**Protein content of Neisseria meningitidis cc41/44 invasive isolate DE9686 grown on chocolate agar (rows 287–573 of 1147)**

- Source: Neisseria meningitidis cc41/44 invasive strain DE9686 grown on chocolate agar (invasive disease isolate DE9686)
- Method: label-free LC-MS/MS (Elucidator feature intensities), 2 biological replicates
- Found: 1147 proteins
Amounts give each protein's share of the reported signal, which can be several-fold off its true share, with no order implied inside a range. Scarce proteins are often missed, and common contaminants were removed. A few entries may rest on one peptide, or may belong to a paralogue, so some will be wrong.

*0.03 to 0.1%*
id	name
ADO31157.1	hypothetical protein NMBB_0722

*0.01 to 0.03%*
id	protein_name
AAF40525.1	DnaK suppressor protein
AAF40672.1	catalase
AAF40699.1	NADH dehydrogenase I, E subunit
AAF40732.1	thiol:disulfide interchange protein DsbA
AAF40743.1	conserved hypothetical protein
AAF40843.1	conserved hypothetical protein
AAF40899.1	spermidine/putrescine ABC transporter, periplasmic spermidine/putrescine-binding protein
AAF40951.1	hypothetical protein NMB0519
AAF41081.1	outer membrane protein NspA
AAF41191.1	putative uroporphyrin-III C-methyltransferase HemX
AAF41199.1	conserved hypothetical protein
AAF41250.1	pmbA protein
AAF41303.1	aminotransferase, class I
AAF41428.1	aspartate ammonia-lyase
AAF41444.1	threonine synthase
AAF41451.1	class 5 outer membrane protein
AAF41460.1	conserved hypothetical protein
AAF41602.1	stomatin/Mec-2 family protein
AAF41849.1	carbon starvation protein A
AAF41893.1	RNA polymerase sigma factor RpoD
AAF41931.1	conserved hypothetical protein
AAF41947.1	spermidine/putrescine ABC transporter, periplasmic spermidine/putrescine-binding protein
AAF41961.1	trans-sulfuration enzyme family protein
AAF42232.1	DNA polymerase III, beta subunit
AAF42387.1	glycine oxidase ThiO
AAF42400.1	exodeoxyribonuclease
accA1	Acetyl-coenzyme A carboxylase carboxyl transferase subunit alpha
ADO30550.1	thioredoxin-related protein
ADO30593.1	twitching motility protein PilT
ADO30597.1	DnaK suppressor protein
ADO30609.1	polysialic acid capsule biosynthesis protein SiaC
ADO30637.1	putative protein export protein
ADO30653.1	nitrogen assimilation regulatory protein NtrX
ADO30712.1	valyl-tRNA synthetase
ADO30719.1	putative outer membrane protein OmpH
ADO30777.1	hypothetical protein NMBB_0263
ADO30833.1	putative thiol:disulfide interchange protein
ADO30843.1	hypothetical protein NMB0311
ADO30848.1	7-cyano-7-deazaguanine reductase
ADO30903.1	putative phosphate permease
ADO30951.1	putative carboxyphosphonoenolpyruvate phosphonomutase
ADO30956.1	putative AcnD-accessory protein PrpF
ADO31000.1	hypothetical protein NMBB_0532
ADO31001.1	conserved hypothetical protein
ADO31092.1	putative adhesin
ADO31109.1	phosphoribosyl-ATP cyclohydrolase
ADO31112.1	conserved hypothetical protein
ADO31136.1	phosphoribosylformimino-5-aminoimidazole carboxamide ribotide isomerase
ADO31167.1	putative ribonuclease
ADO31197.1	amidophosphoribosyltransferase
ADO31200.1	tpc protein
ADO31203.1	hypothetical protein NMBB_0780
ADO31208.1	IgA1 protease
ADO31219.1	hypothetical protein NMBB_0800
ADO31280.1	conserved hypothetical protein
ADO31290.1	putative phage shock protein E precursor
ADO31319.1	ATP phosphoribosyltransferase regulatory subunit
ADO31320.1	putative adenylosuccinate synthetase
ADO31363.1	putative pantoate--beta-alanine ligase
ADO31438.1	putative lipoprotein NlpD
ADO31457.1	hypothetical protein NMBB_1095
ADO31458.1	fumarate hydratase class II
ADO31540.1	conserved hypothetical protein
ADO31552.1	hypothetical protein NMBB_1212
ADO31559.1	hypothetical protein NMB1084
ADO31592.1	short chain dehydrogenase
ADO31601.1	hypothetical protein NMBB_1265
ADO31611.1	putative dihydroxy-acid dehydratase
ADO31621.1	GTP-binding protein TypA
ADO31653.1	putative ABC-transporter ATP-binding protein
ADO31709.1	putative mercury transport periplasmic protein
ADO31724.1	2-dehydro-deoxyphosphooctonate aldolase
ADO31751.1	ATP-dependent Clp protease, proteolytic subunit
ADO31793.1	Glu-tRNA(Gln) amidotransferase subunit A
ADO31795.1	aspartyl/glutamyl-tRNA amidotransferase subunit B
ADO31802.1	conserved hypothetical protein
ADO31820.1	HesB/YadR/YfhF family protein
ADO31866.1	hypothetical protein NMBB_1601
ADO31883.1	putative oxidoreductase
ADO31966.1	aspartokinase, alpha and beta subunits
ADO31994.1	succinyl-diaminopimelate desuccinylase
ADO32012.1	glutathione synthetase
ADO32018.1	conserved hypothetical protein
ADO32023.1	aminopeptidase A
ADO32030.1	acetolactate synthase III, small subunit
ADO32060.1	hypothetical protein NMB1611
ADO32068.1	conserved hypothetical protein
ADO32111.1	iron-starvation protein PigA
ADO32127.1	D-lactate dehydrogenase
ADO32162.1	cytochrome c oxidase, subunit II
ADO32172.1	glutaredoxin
ADO32235.1	riboflavin biosynthesis protein RibD
ADO32262.1	putative formate--tetrahydrofolate ligase
ADO32280.1	acetyl-CoA carboxylase, biotin carboxylase
ADO32302.1	putative protein-L-isoaspartate O- methyltransferase
ADO32326.1	conserved hypothetical protein
ADO32351.1	ATP synthase epsilon chain
ADO32361.1	ParB family protein
ADO32369.1	hypothetical protein NMBB_2232
ADO32403.1	ISNme1 transposase
ADO32441.1	hypothetical protein NMBB_2319
ADO32498.1	conserved hypothetical protein
ADO32509.1	phosphoheptose isomerase
argH	Argininosuccinate lyase
aroB	3-dehydroquinate synthase
aroC	Chorismate synthase
arsC	Arsenate reductase
atpC	ATP synthase epsilon chain
clpP	ATP-dependent Clp protease proteolytic subunit
clpX	ATP-dependent Clp protease ATP-binding subunit ClpX
def	Peptide deformylase
dnaK	Chaperone protein DnaK
gatC	Glutamyl-tRNA(Gln) amidotransferase subunit C
grpE	Protein GrpE
hemC	Porphobilinogen deaminase
hemE	Uroporphyrinogen decarboxylase
htpX	Protease HtpX homolog
ihfB	Integration host factor subunit beta
ilvD1	Dihydroxy-acid dehydratase
infA	Translation initiation factor IF-1
infB	Translation initiation factor IF-2
infC	Translation initiation factor IF-3
kdsA	2-dehydro-3-deoxyphosphooctonate aldolase
lbpA	Lactoferrin-binding protein A
lpxD	UDP-3-O-acylglucosamine N-acyltransferase
metF	5,10-methylenetetrahydrofolate reductase
metK	S-adenosylmethionine synthase
minE	Cell division topological specificity factor
ndk	Nucleoside diphosphate kinase
NMB1218	UPF0250 protein NMB1218
nqrA	Na(+)-translocating NADH-quinone reductase subunit A
panB	3-methyl-2-oxobutanoate hydroxymethyltransferase
pdxJ	Pyridoxine 5'-phosphate synthase
pgl	6-phosphogluconolactonase
pgm	Phosphoglucomutase
pnp	Polyribonucleotide nucleotidyltransferase
ppa	Inorganic pyrophosphatase
prmA	Ribosomal protein L11 methyltransferase
ptsH	Phosphocarrier protein HPr
purC	Phosphoribosylaminoimidazole-succinocarboxamide synthase
pyrB	Aspartate carbamoyltransferase catalytic subunit
pyrC	Dihydroorotase
pyrF	Orotidine 5'-phosphate decarboxylase
pyrG	CTP synthase
recA	Protein RecA
ribH	6,7-dimethyl-8-ribityllumazine synthase
rlmL	Ribosomal RNA large subunit methyltransferase L
rplN	Large ribosomal subunit protein uL14
rpsC	Small ribosomal subunit protein uS3
rpsL	Small ribosomal subunit protein uS12
rpsS	Small ribosomal subunit protein uS19

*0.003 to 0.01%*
gene_or_accession	description
AAF40494.1	6-phosphogluconate dehydrogenase, decarboxylating
AAF40577.1	DNA topoisomerase I
AAF40746.1	signal recognition particle protein
AAF40789.1	hypothetical protein NMB0346
AAF40836.1	nicotinate-nucleotide pyrophosphorylase
AAF40872.1	putative AcnD-accessory protein PrpF
AAF41012.1	putative rtx iron-regulated frpc protein outer membrane
AAF41211.1	cell division protein FtsH
AAF41513.1	putative periplasmic protein
AAF41530.1	hypothetical protein NMB1181
AAF41625.1	ribulose-phosphate 3-epimerase
AAF41628.1	riboflavin synthase, alpha subunit
AAF41639.1	peptidyl-prolyl cis-trans isomerase
AAF41738.1	putative NH(3)-dependent NAD+ synthetase NadE
AAF41832.1	conserved hypothetical protein
AAF41940.1	putative protease
AAF41968.1	phosphomethylpyrimidine kinase
AAF42063.1	membrane fusion protein
AAF42161.1	conserved hypothetical protein
AAF42220.1	conserved hypothetical protein
AAF42351.1	thermoresistant gluconokinase
AAF42371.1	ubiquinol--cytochrome c reductase, cytochrome c1
AAF42379.1	hypothetical protein NMB2059
AAF42393.1	hypothetical protein NMB2074
AAF42422.1	hypothetical protein NMB2108
ADO30573.1	putative glycerate dehydrogenase
ADO30588.1	probable signal recognition particle protein
ADO30590.1	pilus assembly protein PilC
ADO30592.1	twitching motility protein
ADO30625.1	putative lipoprotein
ADO30649.1	methionyl-tRNA formyltransferase
ADO30656.1	DNA topoisomerase I
ADO30706.1	putative cell division inhibitor
ADO30800.1	exodeoxyribonuclease small subunit
ADO30823.1	adenylosuccinate lyase
ADO30875.1	hypothetical protein NMBB_0387
ADO30879.1	transaldolase
ADO30883.1	conserved hypothetical protein
ADO30919.1	nicotinate-nucleotide pyrophosphorylase
ADO30997.1	hypothetical protein NMB0475
ADO31047.1	hypothetical protein NMB0542
ADO31075.1	putative Na(+)-translocating NADH-ubiquinone reductase subunit A
ADO31131.1	hypothetical protein NMBB_0698
ADO31137.1	putative imidazole-glycerol phosphate synthase amidotransferase component
ADO31145.1	UTP--glucose-1-phosphate uridylyltransferase
ADO31180.1	Tetraacyldisaccharide 4'-kinase
ADO31204.1	amino acid ABC transporter, ATP-binding protein
ADO31211.1	competence lipoprotein
ADO31234.1	putative phenylalanyl-tRNA synthetase alpha chain
ADO31278.1	hypothetical protein NMBB_0871
ADO31281.1	putative uracil phosphoribosyltransferase
ADO31282.1	hypothetical protein NMBB_0876
ADO31285.1	uroporphyrin-III C-methyltransferase HemX
ADO31287.1	putative uroporphyrinogen decarboxylase
ADO31306.1	conserved hypothetical protein
ADO31308.1	cystathionine gamma-synthase
ADO31316.1	transcriptional regulator, TetR family
ADO31338.1	hypothetical protein NMB0844
ADO31360.1	conserved hypothetical protein
ADO31387.1	hypothetical protein NMB0897
ADO31428.1	TonB-dependent receptor
ADO31433.1	succinate-semialdehyde dehydrogenase (NADP+)
ADO31442.1	phosphoglycolate phosphatase
ADO31497.1	phage tail related protein
ADO31534.1	putative gamma-glutamyltranspeptidase
ADO31547.1	conserved hypothetical protein
ADO31598.1	ferredoxin, 2Fe-2S type
ADO31649.1	hypothetical protein NMB1236
ADO31652.1	hypothetical protein NMBB_1325
ADO31670.1	putative bifunctional 3,4-dihydroxy-2-butanone 4- phosphate synthase/GTP cyclohydrolase II
ADO31676.1	putative threonine synthase
ADO31688.1	putative 3-isopropylmalate dehydratase small subunit
ADO31744.1	alcohol dehydrogenase class-III
ADO31856.1	3-phosphoshikimate 1-carboxyvinyltransferase
ADO31884.1	putative D-lactate dehydrogenase
ADO31954.1	putative lipoprotein
ADO32031.1	acetolactate synthase isozyme III large subunit
ADO32079.1	phosphoserine aminotransferase
ADO32080.1	hypothetical protein NMBB_1873
ADO32147.1	thymidylate synthase
ADO32160.1	cytochrome c oxidase, subunit III
ADO32208.1	putative N-acetyl-gamma-glutamyl-phosphate reductase
ADO32298.1	putative ABC transporter, periplasmic solute-binding protein
ADO32331.1	putative 3-oxoacyl-[acyl-carrier-protein] synthase III
ADO32333.1	putative malonyl CoA-acyl carrier protein transacylase
ADO32470.1	cytochrome C1 precursor
ADO32471.1	ubiquinol--cytochrome c reductase, cytochrome b
ADO32477.1	conserved hypothetical protein
ADO32502.1	exodeoxyribonuclease
ADO32505.1	
ADO32510.1	putative hemolysin
bamA	Outer membrane protein assembly factor BamA
bamE	Outer membrane protein assembly factor BamE
ddl	D-alanine--D-alanine ligase
fabZ	3-hydroxyacyl-[acyl-carrier-protein] dehydratase FabZ
fbp	FK506-binding protein
fhbP	Factor H binding protein
gcvH	Glycine cleavage system H protein
glmM	Phosphoglucosamine mutase
gmhA	Phosphoheptose isomerase
gmhB	D-glycero-beta-D-manno-heptose-1,7-bisphosphate 7-phosphatase
gpxA	Glutathione peroxidase homolog
ispF	2-C-methyl-D-erythritol 2,4-cyclodiphosphate synthase
lpxA	Acyl-[acyl-carrier-protein]--UDP-N-acetylglucosamine O-acyltransferase
metG	Methionine--tRNA ligase
minD	Septum site-determining protein MinD
msrAB	Peptide methionine sulfoxide reductase MsrA/MsrB
nadB	L-aspartate oxidase
nagZ	Beta-hexosaminidase
NMB0255	Protein adenylyltransferase NmFic
NMB0674	UPF0434 protein NMB0674
NMB1126	Putative lipoprotein NMB1126/NMB1164
NMB1333	Uncharacterized protein NMB1333
NMB1444	Nucleoid-associated protein NMB1444
NMB1909	7-methyl-GTP pyrophosphatase
NMB2123	DNA mimic protein DMP12
nqrF	Na(+)-translocating NADH-quinone reductase subunit F
obg	GTPase Obg
pgi2	Glucose-6-phosphate isomerase 2
pheS	Phenylalanine--tRNA ligase alpha subunit
plsX	Phosphate acyltransferase
proA	Gamma-glutamyl phosphate reductase
prs	Ribose-phosphate pyrophosphokinase
psd	Phosphatidylserine decarboxylase proenzyme
purM	Phosphoribosylformylglycinamidine cyclo-ligase
pyrI	Aspartate carbamoyltransferase regulatory chain
rbfA	Ribosome-binding factor A
rimP	Ribosome maturation factor RimP
rlmK	Ribosomal RNA large subunit methyltransferase K
rph	Ribonuclease PH
rpmD	Large ribosomal subunit protein uL30
rpsK	Small ribosomal subunit protein uS11
secA	Protein translocase subunit SecA
tal	Transaldolase
trpC	Indole-3-glycerol phosphate synthase